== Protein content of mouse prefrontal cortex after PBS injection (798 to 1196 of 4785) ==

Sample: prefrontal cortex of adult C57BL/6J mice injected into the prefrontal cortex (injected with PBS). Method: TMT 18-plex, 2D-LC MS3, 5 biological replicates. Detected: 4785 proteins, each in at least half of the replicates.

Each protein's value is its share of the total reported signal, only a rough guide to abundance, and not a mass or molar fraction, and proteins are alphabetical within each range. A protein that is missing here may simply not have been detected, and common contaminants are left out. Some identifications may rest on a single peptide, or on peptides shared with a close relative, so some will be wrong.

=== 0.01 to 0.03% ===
Abce1 [P61222]; Abi1 [Q8CBW3]; Acaa2 [Q8BWT1]; Acot9 [Q9R0X4]; Actr1b [Q8R5C5]; Actr3b [Q641P0]; Adap1 [E9PY16]; Afdn [Q9QZQ1]; Agk [Q9ESW4]; Ahsa1 [Q8BK64]; Aifm1 [Q9Z0X1]; Aimp1 [P31230]; Ak5 [Q920P5]; Aldh6a1 [Q9EQ20]; Aldh9a1 [Q9JLJ2]; Ank3 [G5E8K5]; Anxa3 [O35639]; Anxa7 [Q07076]; Ap1g1 [P22892]; Apoe [P08226]; Apoo [Q9DCZ4]; App [P12023]; Appl1 [Q8K3H0]; Aqp4 [P55088]; Arf5 [P84084]; Arf6 [P62331]; Arhgap1 [Q5FWK3].
Arhgef2 [Q60875]; Arl6ip5 [Q8R5J9]; Arl8a [Q8VEH3]; Arpc5 [Q9CPW4]; Arpc5l [Q9D898]; Arrb1 [Q8BWG8]; Asap1 [Q9QWY8]; Atad3a [Q925I1]; Atcay [Q8BHE3]; Atp5if1 [O35143]; Atp5me [Q06185]; Atp5mf [P56135]; Atp6v1f [Q9D1K2]; Atp6v1g2 [Q9WTT4]; Atxn10 [P28658]; Bcap31 [Q61335]; Bcas1 [Q80YN3]; Bcat1 [P24288]; Blvra [Q9CY64]; Bphl [Q8R164]; Bsg [P18572]; C1qbp [O35658]; Cadm4 [Q8R464]; Camk2g [Q923T9]; Caprin1 [Q60865]; Cars1 [Q9ER72]; Cbr3 [Q8K354].
Cbx3 [P23198]; Cd81 [P35762]; Cdh13 [Q9WTR5]; Celf2 [Q9Z0H4]; Cep170b [Q80U49]; Cfl2 [P45591]; Chchd3 [Q9CRB9]; Chil3 [O35744]; Chl1 [P70232]; Clstn1 [Q9EPL2]; Cmas [Q99KK2]; Cmpk2 [Q3U5Q7]; Cnksr2 [Q80YA9]; Cnrip1 [Q5M8N0]; Cntnap2 [Q9CPW0]; Copb1 [Q9JIF7]; Copb2 [O55029]; Cops4 [O88544]; Cops5 [O35864]; Coro2b [Q8BH44]; Cpe [Q00493]; Cplx2 [P84086]; Cracdl [E9Q3M9]; Crip2 [Q9DCT8]; Cryab [P23927]; Csrp1 [P97315]; Cst3 [P21460].
Ctnnd1 [P30999]; Ctnnd2 [O35927]; Ctsb [P10605]; Cttnbp2 [B9EJA2]; Cul2 [Q9D4H8]; Cul3 [Q9JLV5]; Cul5 [Q9D5V5]; Dbnl [Q62418]; Dctn3 [Q9Z0Y1]; Ddx17 [Q501J6]; Ddx39b [Q9Z1N5]; Dhrs1 [Q99L04]; Dhx15 [O35286]; Dlg3 [P70175]; Dlgap2 [Q8BJ42]; Dlgap4 [B1AZP2]; Dmtn [Q9WV69]; Dnaja1 [P63037]; Echs1 [Q8BH95]; Efr3b [Q6ZQ18]; Eftud2 [O08810]; Ehd1 [Q9WVK4]; Eif2s1 [Q6ZWX6]; Eif3a [P23116]; Eif3b [Q8JZQ9]; Eif3d [O70194]; Eif4a1 [P60843].
Eif4g1 [Q6NZJ6]; Eif4g3 [Q80XI3]; Ensa [P60840]; Epb41l2 [O70318]; Epdr1 [Q99M71]; Epn1 [Q80VP1]; Eps15l1 [Q60902]; Erlin2 [Q8BFZ9]; Erp29 [P57759]; Esd [Q9R0P3]; Etfdh [Q921G7]; Ewsr1 [Q61545]; Ezr [P26040]; Fabp7 [P51880]; Fahd2a [Q3TC72]; FAM120A [Q6A0A9]; Farsb [Q9WUA2]; Fbxl16 [A2RT62]; Fech [P22315]; Fgg [Q8VCM7]; Fkbp4 [P30416]; Fth1 [P09528]; Fxr1 [Q61584]; G6pdx [Q00612]; Gabarapl2 [P60521]; Gabbr1 [Q9WV18]; Gabbr2 [Q80T41].
Gabra1 [P62812]; Gars1 [Q9CZD3]; Gc [P21614]; Gdap1l1 [Q8VE33]; Get3 [O54984]; Gja1 [P23242]; Gk [Q64516]; Glg1 [Q61543]; Glrx [Q9QUH0]; Glrx3 [Q9CQM9]; Gmfb [Q9CQI3]; Gmps [Q3THK7]; Gna13 [P27601]; Gnaq [P21279]; Gnb5 [P62881]; Gnl1 [P36916]; Grhpr [Q91Z53]; Gria3 [Q9Z2W9]; Grin1 [P35438]; Grin2b [Q01097]; Grm2 [Q14BI2]; Grpel1 [Q99LP6]; Gucy1a2 [F8VQK3]; Gucy1b1 [O54865]; H1-4 [P43274]; H1-5 [P43276]; Hadhb [Q99JY0].
Hapln1 [Q9QUP5]; Hars1 [Q61035]; Hdgfl3 [Q9JMG7]; Hdlbp [Q8VDJ3]; Hepacam [Q640R3]; Hexb [P20060]; Hgs [Q99LI8]; Hip1r [Q9JKY5]; Hmox2 [O70252]; Hnrnpa0 [Q9CX86]; Hnrnpdl [Q9Z130]; Hnrnpll [Q921F4]; Hp [Q61646]; Hp1bp3 [Q3TEA8]; Hsd17b10 [O08756]; Hsd17b12 [O70503]; Hspa2 [P17156]; Huwe1 [Q7TMY8]; Idh2 [P54071]; Idi1 [P58044]; Ighm [P01872]; Igsf8 [Q8R366]; Inpp1 [P49442]; Ipo7 [Q9EPL8]; Iqsec2 [Q5DU25]; Ivd [Q9JHI5]; Kalrn [A2CG49].
Kars1 [Q99MN1]; Kif5b [Q61768]; Klc1 [O88447]; Ktn1 [Q61595]; Lars1 [Q8BMJ2]; Lingo1 [Q9D1T0]; Macroh2a1 [Q9QZQ8]; Macroh2a2 [Q8CCK0]; Madd [Q80U28]; Mag [P20917]; Maob [Q8BW75]; Map2k4 [P47809]; Mapk3 [Q63844]; Marcks [P26645]; Me1 [P06801]; Me3 [Q8BMF3]; Mog [Q61885]; Mtarc2 [Q922Q1]; Mtcl3 [Q6NZL0]; Mtdh [Q80WJ7]; Mthfd1 [Q922D8]; Mthfd1l [Q3V3R1]; Mtor [Q9JLN9]; Mug1 [P28665]; Myef2 [Q8C854]; Nae1 [Q8VBW6]; Nap1l1 [P28656].
Naxe [Q8K4Z3]; Nbea [Q9EPN1]; Nceh1 [Q8BLF1]; Ndrg3 [Q9QYF9]; Ndrg4 [Q8BTG7]; Ndufa11 [Q9D8B4]; Ndufa12 [Q7TMF3]; Ndufb4 [Q9CQC7]; Ndufb7 [Q9CR61]; Ndufb8 [Q9D6J5]; Necap1 [Q9CR95]; Nf1 [Q04690]; Ngef [Q8CHT1]; Nherf1 [P70441]; Nlgn3 [Q8BYM5]; Nln [Q91YP2]; Nmt1 [O70310]; Nono [Q99K48]; Nop58 [Q6DFW4]; Npm1 [Q61937]; Nrcam [Q810U4]; Nrxn1 [Q9CS84]; Nrxn3 [Q6P9K9]; Nsfl1c [Q9CZ44]; Nt5dc3 [Q3UHB1]; Ntrk2 [P15209]; Numbl [O08919].
Oat [P29758]; Ogt [Q8CGY8]; Omg [Q63912]; Pabpc1 [P29341]; Pacs1 [Q8K212]; Pacsin2 [Q9WVE8]; Paics [Q9DCL9]; Pcyt2 [Q922E4]; Pde1a [Q61481]; Pde1b [Q01065]; Pdia6 [Q922R8]; Pea15 [Q62048]; Pgp [Q8CHP8]; Pgrmc1 [O55022]; Plaa [P27612]; Plpp3 [Q99JY8]; Ppm1a [P49443]; Ppm1h [Q3UYC0]; Ppp1r9a [H3BJD6]; Prep [Q9QUR6]; Prkacb [P68181]; Prkar1a [Q9DBC7]; Prpf19 [Q99KP6]; Prpf8 [Q99PV0]; Psmb1 [O09061]; Psmb3 [Q9R1P1]; Psmb4 [P99026].
Psmb7 [P70195]; Psmc4 [P54775]; Psmc6 [P62334]; Psmd11 [Q8BG32]; Psmd13 [Q9WVJ2]; Psmd5 [Q8BJY1]; Psmd6 [Q99JI4]; Psme1 [P97371]; Pspc1 [Q8R326]; Ptbp2 [Q91Z31]; Ptgds [O09114]; Ptges3 [Q9R0Q7]; Ptpn11 [P35235]; Ptpn23 [Q6PB44]; Purb [O35295]; Rab18 [P35293]; Rab1b [Q9D1G1]; Rab3b [Q9CZT8]; Rab5a [Q9CQD1]; Rab5c [P35278]; Rabggta [Q9JHK4]; Ranbp1 [P34022]; Rap1gap2 [Q5SVL6]; Rapgef2 [Q8CHG7]; Rcn2 [Q8BP92]; Relch [Q148V7]; Rgs7 [O54829].
Rhog [P84096]; Rpl10 [Q6ZWV3]; Rpl11 [Q9CXW4]; Rpl13a [P19253]; Rpl17 [Q9CPR4]; Rpl18 [P35980]; Rpl18a [P62717]; Rpl19 [P84099]; Rpl21 [O09167]; Rpl23 [P62830]; Rpl27 [P61358]; Rpl28 [P41105]; Rpl36a [P83882]; Rplp2 [P99027]; Rps11 [P62281]; Rps14 [P62264]; Rps15 [P62843]; Rps15a [P62245]; Rps16 [P14131]; Rps19 [Q9CZX8]; Rps23 [P62267]; Rps25 [P62852]; Rps8 [P62242]; Rps9 [Q6ZWN5]; Rrbp1 [Q99PL5]; Rtcb [Q99LF4]; RTRAF [Q9CQE8].
Ruvbl2 [Q9WTM5]; Sae1 [Q9R1T2]; Sar1a [P36536]; Scamp1 [Q8K021]; Scamp5 [Q9JKD3]; Sccpdh [Q8R127]; Sec31a [Q3UPL0]; Septin9 [Q80UG5]; Serbp1 [Q9CY58]; Serpina1c [Q00896]; Serpina3n [Q91WP6]; Serpinb6 [Q60854]; Serpinc1 [P32261]; Sf3b3 [Q921M3]; Sfxn1 [Q99JR1]; Sh3gl1 [Q62419]; Sh3gl3 [Q62421]; Shank3 [Q4ACU6]; Skt [A2AQ25]; Slc4a10 [Q5DTL9]; Slc4a4 [O88343]; Slc6a17 [Q8BJI1]; Smap1 [Q91VZ6]; Snrnp200 [Q6P4T2]; Snrnp70 [Q62376]; Snrpd2 [P62317]; Snx1 [Q9WV80].
Snx27 [Q3UHD6]; Snx6 [Q6P8X1]; Srgap2 [Q91Z67]; Srgap3 [Q812A2]; Srsf1 [Q6PDM2]; Ssb [P32067]; Stam [P70297]; Stat1 [P42225]; Strn [O55106]; Stx12 [Q9ER00]; Sugt1 [Q9CX34]; Syngr3 [Q8R191]; Taok1 [Q5F2E8]; Tbc1d24 [Q3UUG6]; Tcea1 [P10711]; Tecr [Q9CY27]; Them4 [Q3UUI3]; Tln1 [P26039]; Tmem65 [Q4VAE3]; Tmx2 [Q9D710]; Tmx4 [Q8C0L0]; Tomm20 [Q9DCC8]; Tpd52 [Q62393]; Tppp3 [Q9CRB6]; Trim28 [Q62318]; Trio [Q0KL02]; Tsn [Q62348].
Tspan7 [Q62283]; Ttc7b [E9Q6P5]; Twf2 [Q9Z0P5]; Txnl1 [Q8CDN6]; U2af2 [P26369]; Uba2 [Q9Z1F9]; Ube2o [Q6ZPJ3]; Ubr4 [A2AN08]; Ubxn6 [Q99PL6]; Upf1 [Q9EPU0]; Uqcr10 [Q8R1I1]; Uso1 [Q9Z1Z0]; Vars1 [Q9Z1Q9]; Vps13c [Q8BX70]; Vps26b [Q8C0E2]; Vps29 [Q9QZ88]; Vps50 [Q8CI71]; Wdr37 [Q8CBE3]; Wfs1 [P56695]; Xpo7 [Q9EPK7]; Ykt6 [Q9CQW1].